Escherichia coli ygiS (Probable deoxycholate-binding periplasmic protein YgiS)

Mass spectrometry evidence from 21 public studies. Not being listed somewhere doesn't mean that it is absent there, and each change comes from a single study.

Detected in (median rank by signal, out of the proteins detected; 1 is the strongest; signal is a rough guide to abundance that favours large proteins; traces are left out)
  cultured cells | rank 940 of 2100 (16 studies, middle half 730 to 1200)
  biofilm | rank 1400 of 2400 (1 study)

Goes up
  nitroxoline-resistant mutant M1 vs wild type [Escherichia coli ATCC 25922 grown to early stationary phase in Mueller-Hinton broth]: 2.2-fold (n=4)
  tusA deletion vs wild type [Escherichia coli BW25113 cells grown anaerobically in LB with nitrate]: 1.9-fold (n=3)
  mnmA deletion vs wild type [Escherichia coli BW25113 cells grown anaerobically in LB with nitrate]: 2.4-fold (n=3)

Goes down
  periplasmic hGH production (Hbp signal peptide) vs empty vector [Escherichia coli W3110 Δrha cells carrying a rhamnose-inducible expression vector, grown in LB]: 2.8-fold (n=3)
  periplasmic hGH production (OmpA signal peptide) vs empty vector [Escherichia coli W3110 Δrha cells carrying a rhamnose-inducible expression vector, grown in LB]: quantified only in empty vector (n=3)
  aerobic vs anaerobic growth, wild type [Escherichia coli K-12 MG1655 cells grown in MOPS glucose minimal medium]: 1.7-fold (n=3)
  90 min outgrowth vs stationary phase (0 min) [Escherichia coli K-12 cells growing in LB]: 20-fold (n=2)
  lon E240K suppressor vs rnpA49 parent, both at 30 C [Escherichia coli K-12 MG1655 cultures]: 1.7-fold (n=2)
  lon E240K suppressor vs rnpA49 parent, both at 40 C [Escherichia coli K-12 MG1655 cultures]: 1.6-fold (n=2)
  2,2'-dipyridyl (iron chelation) vs no chelator, in tusA deletion [Escherichia coli BW25113 cells grown anaerobically in LB with nitrate]: 3-fold (n=3)
  Resc4 expression vs natural metC expression [soluble fraction of E. coli delta metC cells grown in minimal medium to stationary phase]: 2.1-fold (n=3)